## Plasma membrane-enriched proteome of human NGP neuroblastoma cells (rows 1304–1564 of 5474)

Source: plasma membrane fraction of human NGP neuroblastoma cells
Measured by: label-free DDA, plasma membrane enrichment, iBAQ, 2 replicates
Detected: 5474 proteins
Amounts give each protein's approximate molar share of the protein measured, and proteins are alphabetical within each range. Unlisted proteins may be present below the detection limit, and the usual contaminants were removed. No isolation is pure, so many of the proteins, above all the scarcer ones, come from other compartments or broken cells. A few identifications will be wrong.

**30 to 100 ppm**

| symbol | protein id | known location |
| --- | --- | --- |
| ABCC4 | O15439 | basolateral cell membrane and apical cell membrane |
| ACTL6A | O96019 | nucleus |
| ADAR | P55265 | cytoplasm and nucleus |
| ADISSP | Q9GZN8 | secreted |
| ADSS2 | P30520 | cytoplasm and mitochondrion |
| AKAP12 | Q02952 | cytoplasm and cell cortex |
| ALCAM | Q13740 | cell membrane and cell projection |
| ALG12 | Q9BV10 | endoplasmic reticulum |
| ANKRD46 | Q86W74 | membrane |
| AP1G1 | O43747 | Golgi and cytoplasmic vesicle |
| AP1S1 | P61966 | Golgi and cytoplasmic vesicle membrane |
| AP3D1 | O14617 | cytoplasm and Golgi |
| AP3M1 | Q9Y2T2 | Golgi and cytoplasmic vesicle membrane |
| ARL15 | Q9NXU5 |  |
| ARL3 | P36405 | Golgi and cytoplasm |
| ARPC1A | Q92747 | cytoplasm and cytoskeleton |
| ARPC3 | O15145 | cytoplasm and cytoskeleton |
| ATP13A1 | Q9HD20 | endoplasmic reticulum |
| ATP6V1G2 | O95670 | melanosome and cytoplasmic vesicle |
| BAG6 | P46379 | cytoplasm and cytosol |
| BCL2L13 | Q9BXK5 | mitochondrion and nucleus |
| BLVRA | P53004 | cytoplasm and cytosol |
| BMS1 | Q14692 | nucleus and nucleolus |
| BZW2 | Q9Y6E2 | cytoplasm |
| C6orf120 | Q7Z4R8 | secreted |
| CAMK2G | Q13555 | sarcoplasmic reticulum membrane |
| CCAR2 | Q8N163 | nucleus and cytoplasm |
| CD320 | Q9NPF0 | cell membrane |
| CEPT1 | Q9Y6K0 | endoplasmic reticulum and nucleus |
| CHMP1A | Q9HD42 | cytoplasm and endosome membrane |
| CHMP4B | Q9H444 | cytoplasm and cytosol |
| CHMP5 | Q9NZZ3 | cytoplasm and cytosol |
| CIAO1 | O76071 | cytoplasm |
| CLCN3 | P51790 | early endosome membrane and late endosome membrane |
| CLDND1 | Q9NY35 | cell junction and tight junction |
| CLIC1 | O00299 | nucleus and cytoplasm |
| CNOT9 | Q92600 | nucleus and cytoplasm |
| CNPY3 | Q9BT09 | endoplasmic reticulum |
| COPG1 | Q9Y678 | cytoplasm and Golgi |
| COPG2 | Q9UBF2 | cytoplasm and cytosol |
| COPS4 | Q9BT78 | cytoplasm and nucleus |
| COTL1 | Q14019 | cytoplasm and cytoskeleton |
| COX5A | P20674 | mitochondrion |
| CPE | P16870 | cytoplasmic vesicle and secretory vesicle |
| CRIP2 | P52943 |  |
| CRKL | P46109 |  |
| CTNND1 | O60716 | cell junction and adherens junction |
| CTSL | P07711 | lysosome and apical cell membrane |
| CXADR | P78310 | cell membrane and basolateral cell membrane |
| DCX | O43602 | cytoplasm and cell projection |
| DDAH2 | O95865 | cytoplasm and mitochondrion |
| DDX18 | Q9NVP1 | nucleus and nucleolus |
| DDX52 | Q9Y2R4 | nucleus and nucleolus |
| DEGS1 | O15121 | mitochondrion and endoplasmic reticulum |
| DEK | P35659 | nucleus |
| DHRS7 | Q9Y394 | endoplasmic reticulum |
| DIMT1 | Q9UNQ2 | nucleus and nucleoplasm |
| DNPH1 | O43598 | cytoplasm and nucleus |
| EEPD1 | Q7L9B9 |  |
| EHD1 | Q9H4M9 | recycling endosome membrane and early endosome membrane |
| EIF2B4 | Q9UI10 | cytoplasm and cytosol |
| EIF3K | Q9UBQ5 | nucleus and cytoplasm |
| EIF4G1 | Q04637 | cytoplasm and nucleus |
| EIF4G2 | P78344 |  |
| EMC10 | Q5UCC4 | endoplasmic reticulum and secreted |
| EML4 | Q9HC35 | cytoplasm and cytoskeleton |
| ERGIC2 | Q96RQ1 | endoplasmic reticulum and Golgi |
| ETF1 | P62495 | cytoplasm |
| EXOSC2 | Q13868 | cytoplasm and nucleus |
| EZR | P15311 | apical cell membrane and cell projection |
| FADS2 | O95864 | endoplasmic reticulum |
| FAM162A | Q96A26 | mitochondrion |
| FAM174C | Q9BVV8 | membrane |
| FAM3C | Q92520 | secreted and cytoplasmic vesicle |
| FH | P07954 | mitochondrion and cytoplasm |
| FKBP10 | Q96AY3 | endoplasmic reticulum |
| FTH1 | P02794 | cytoplasm and lysosome |
| FUBP3 | Q96I24 | nucleus |
| FXR2 | P51116 | cytoplasm and cytoplasmic ribonucleoprotein granule |
| GABARAPL2 | P60520 | cytoplasmic vesicle and autophagosome |
| GALNT7 | Q86SF2 | Golgi |
| GCN1 | Q92616 | cytoplasm |
| GEMIN5 | Q8TEQ6 | nucleus and nucleoplasm |
| GET1 | O00258 | endoplasmic reticulum |
| GFRA1 | P56159 | cell membrane and Golgi |
| GIPC1 | O14908 | cytoplasm and membrane |
| GLCE | O94923 | Golgi |
| GLOD4 | Q9HC38 | mitochondrion |
| GLRX | P35754 | cytoplasm |
| GOLT1B | Q9Y3E0 | Golgi |
| GPI | P06744 | cytoplasm and secreted |
| GRWD1 | Q9BQ67 | nucleus and nucleolus |
| GTF2I | P78347 | cytoplasm and nucleus |
| GTPBP1 | O00178 | cytoplasm |
| HARS1 | P12081 | cytoplasm |
| HGS | O14964 | cytoplasm and early endosome membrane |
| HMGN2/HMGN3 | P05204 | nucleus and cytoplasm |
| HNRNPLL | Q8WVV9 |  |
| HPCAL1 | P37235 | membrane |
| HSBP1 | O75506 | nucleus |
| HYPK | Q9NX55 | nucleus and cytoplasm |
| IMP3 | Q9NV31 | nucleus and nucleolus |
| ITM2B | Q9Y287 | Golgi and cell membrane |
| JPT1 | Q9UK76 | nucleus and cytoplasm |
| KHSRP | Q92945 | nucleus and cytoplasm |
| KIAA2013 | Q8IYS2 | membrane |
| KIF21A | Q7Z4S6 | cytoplasm and cytoskeleton |
| L1CAM | P32004 | cell membrane and cell projection |
| LAP3 | P28838 | cytoplasm |
| LASP1 | Q14847 | cytoplasm and cell cortex |
| LCLAT1 | Q6UWP7 | endoplasmic reticulum |
| LDAH | Q9H6V9 | lipid droplet and endoplasmic reticulum |
| LIG3 | P49916 | mitochondrion and nucleus |
| LIN7C | Q9NUP9 | cell membrane and basolateral cell membrane |
| LRRC8A | Q8IWT6 | cell membrane and lysosome |
| LSG1 | Q9H089 | cytoplasm and endoplasmic reticulum |
| LSM1 | O15116 | cytoplasm and p-body |
| MAGT1 | Q9H0U3 | cell membrane and endoplasmic reticulum |
| MCM3 | P25205 | nucleus and chromosome |
| MDK | P21741 | secreted |
| MESD | Q14696 | endoplasmic reticulum |
| METAP1 | P53582 | cytoplasm |
| MMGT1 | Q8N4V1 | endoplasmic reticulum and Golgi |
| MRPS23 | Q9Y3D9 | mitochondrion |
| MSI1 | O43347 | cytoplasm and nucleus |
| MT-CO3 | P00414 | mitochondrion |
| NANS | Q9NR45 |  |
| NAP1L4 | Q99733 | nucleus and cytoplasm |
| NBR1 | Q14596 | cytoplasm and cytoplasmic vesicle |
| NCBP1 | Q09161 | nucleus and cytoplasm |
| NCKAP1 | Q9Y2A7 | cell membrane and cell projection |
| NDFIP1 | Q9BT67 | endosome membrane and Golgi |
| NDUFA13 | Q9P0J0 | mitochondrion and nucleus |
| NDUFA4 | O00483 | mitochondrion |
| NDUFAF2 | Q8N183 | mitochondrion |
| NDUFS2 | O75306 | mitochondrion |
| NDUFV1 | P49821 | mitochondrion |
| NENF | Q9UMX5 | secreted and extracellular space |
| NLGN4X | Q8N0W4 | cell membrane and postsynaptic density membrane |
| NOP16 | Q9Y3C1 | nucleus and nucleolus |
| NPM3 | O75607 | nucleus and nucleolus |
| NSUN2 | Q08J23 | nucleus and nucleolus |
| NTPCR | Q9BSD7 |  |
| OLA1 | Q9NTK5 | cytoplasm and nucleus |
| PAFAH1B1 | P43034 | cytoplasm and cytoskeleton |
| PAK2 | Q13177 | cytoplasm and nucleus |
| PANX1 | Q96RD7 | cell membrane and endoplasmic reticulum |
| PAQR3 | Q6TCH7 | Golgi |
| PCBD1 | P61457 | cytoplasm and nucleus |
| PDCD11 | Q14690 | nucleus and nucleolus |
| PELP1 | Q8IZL8 | nucleus and nucleolus |
| PFDN4 | Q9NQP4 | nucleus and cytoplasm |
| PGAP4 | Q9BRR3 | Golgi |
| PHF5A | Q7RTV0 | nucleus |
| PIGK | Q92643 | endoplasmic reticulum |
| PIN1 | Q13526 | nucleus and cytoplasm |
| PITPNB | P48739 | Golgi and endoplasmic reticulum |
| PLOD1 | Q02809 | rough endoplasmic reticulum membrane |
| PNN | Q9H307 | nucleus and cell junction |
| POLR1C | O15160 | nucleus and nucleolus |
| PPIH | O43447 | nucleus and cytoplasm |
| PPP2R2A | P63151 |  |
| PPP3CA | Q08209 | cytoplasm and cell membrane |
| PREP | P48147 | cytoplasm |
| PRKCA | P17252 | cytoplasm and cell membrane |
| PRPF31 | Q8WWY3 | nucleus and cajal body |
| PSEN1 | P49768 | endoplasmic reticulum and Golgi |
| PTRHD1 | Q6GMV3 |  |
| PUF60 | Q9UHX1 | nucleus |
| PYCR1 | P32322 | mitochondrion |
| PYM1 | Q9BRP8 | cytoplasm and nucleus |
| RAB11B | Q15907 | recycling endosome membrane and cytoplasmic vesicle |
| RAB22A | Q9UL26 | endosome membrane and cell membrane |
| RAB23 | Q9ULC3 | cell membrane and cytoplasm |
| RAB39A | Q14964 | cell membrane and cytoplasmic vesicle |
| RAB39B | Q96DA2 | cell membrane and cytoplasmic vesicle membrane |
| RAB3C | Q96E17 | cell membrane |
| RAC3 | P60763 | cytoplasm and endomembrane system |
| RALY | Q9UKM9 | nucleus |
| RANGAP1 | P46060 | cytoplasm and nucleus |
| RBM39 | Q14498 | nucleus |
| RBP1 | P09455 | cytoplasm and lipid droplet |
| RHBDD2 | Q6NTF9 | Golgi |
| RHEB | Q15382 | endomembrane system and lysosome |
| RNF126 | Q9BV68 | cytoplasm and nucleus |
| RNF34 | Q969K3 | cell membrane and endomembrane system |
| RNF5 | Q99942 | cell membrane and mitochondrion |
| RPF2 | Q9H7B2 | nucleus and nucleolus |
| RPL36AL | Q969Q0 | cytoplasm |
| RPP30 | P78346 | nucleus and nucleolus |
| RRAS | P10301 | cell membrane |
| RRP1B | Q14684 | nucleus and nucleolus |
| RRS1 | Q15050 | nucleus and nucleolus |
| RTN1 | Q16799 | endoplasmic reticulum and Golgi |
| RTN3 | O95197 | endoplasmic reticulum and Golgi |
| SAE1 | Q9UBE0 | nucleus |
| SCRN1 | Q12765 | cytoplasm |
| SDAD1 | Q9NVU7 | nucleus and nucleolus |
| SDF2 | Q99470 | secreted |
| SDHB | P21912 | mitochondrion |
| SEC23A | Q15436 | cytoplasmic vesicle and copii-coated vesicle membrane |
| SEC23B | Q15437 | cytoplasmic vesicle and copii-coated vesicle membrane |
| SELENOI | Q9C0D9 | endoplasmic reticulum |
| SEPHS1 | P49903 | cell membrane and nucleus |
| SH3GL1 | Q99961 | cytoplasm and early endosome membrane |
| SLC11A2 | P49281 | early endosome membrane and apical cell membrane |
| SLC19A2 | O60779 | cell membrane |
| SLC29A3 | Q9BZD2 | lysosome and late endosome membrane |
| SLC30A7 | Q8NEW0 | Golgi and cytoplasmic vesicle |
| SLC35B2 | Q8TB61 | Golgi |
| SLC35E3 | Q7Z769 | membrane |
| SLC7A2 | P52569 | cell membrane |
| SLC9A1 | P19634 | cell membrane and basolateral cell membrane |
| SMARCA5 | O60264 | nucleus and chromosome |
| SMARCC2 | Q8TAQ2 | nucleus |
| SMU1 | Q2TAY7 | cytoplasm and nucleus |
| SNRPB2 | P08579 | nucleus |
| SNRPN/SNRPB | P63162 | nucleus |
| SNX27 | Q96L92 | early endosome membrane and cytoplasm |
| SPTLC1 | O15269 | endoplasmic reticulum |
| SRI | P30626 | cytoplasm and sarcoplasmic reticulum membrane |
| SRP54 | P61011 | nucleus and cytoplasm |
| SRP72 | O76094 | cytoplasm and endoplasmic reticulum |
| SRSF5 | Q13243 | nucleus |
| SSTR2 | P30874 | cell membrane and cytoplasm |
| STMN2 | Q93045 | cytoplasm and perinuclear region |
| STT3B | Q8TCJ2 | endoplasmic reticulum |
| STUB1 | Q9UNE7 | cytoplasm and nucleus |
| STX4 | Q12846 | cell membrane and cell projection |
| SUPT16H | Q9Y5B9 | nucleus and chromosome |
| SYT4 | Q9H2B2 | cytoplasmic vesicle and secretory vesicle |
| TBCB | Q99426 | cytoplasm and cytoskeleton |
| TBL2 | Q9Y4P3 |  |
| TIMM13 | Q9Y5L4 | mitochondrion |
| TIMM50 | Q3ZCQ8 | mitochondrion and nucleus |
| TLN1 | Q9Y490 | cell projection and ruffle membrane |
| TMEM119 | Q4V9L6 | cell membrane and cytoplasm |
| TMEM127 | O75204 | cell membrane and cytoplasm |
| TMEM184C | Q9NVA4 | membrane |
| TMEM222 | Q9H0R3 | membrane and cell projection |
| TMEM230 | Q96A57 | membrane and Golgi |
| TMEM237 | Q96Q45 | membrane and cell projection |
| TMSB10/TMSB4Y | P63313 | cytoplasm and cytoskeleton |
| TOMM6 | Q96B49 | mitochondrion |
| TPP1 | O14773 | lysosome and melanosome |
| TRA2B | P62995 | nucleus |
| TWF2 | Q6IBS0 | cytoplasm and cytoskeleton |
| UBA2 | Q9UBT2 | cytoplasm and nucleus |
| UBAP2L | Q14157 | nucleus and chromosome |
| USP39 | Q53GS9 | nucleus |
| USP7 | Q93009 | nucleus and cytoplasm |
| VPS26A | O75436 | cytoplasm and endosome membrane |
| VPS33A | Q96AX1 | cytoplasmic vesicle and late endosome membrane |
| VSNL1 | P62760 |  |
| WARS1 | P23381 | cytoplasm |
| WDFY1 | Q8IWB7 | early endosome |
| WDR1 | O75083 | cytoplasm and cytoskeleton |
| XKR7 | Q5GH72 | cell membrane |
| XPO5 | Q9HAV4 | nucleus and cytoplasm |
| ZCCHC8 | Q6NZY4 | nucleus and nucleoplasm |
| ZNF248/ZNF124/ZNF491/… | Q8NDW4 | nucleus |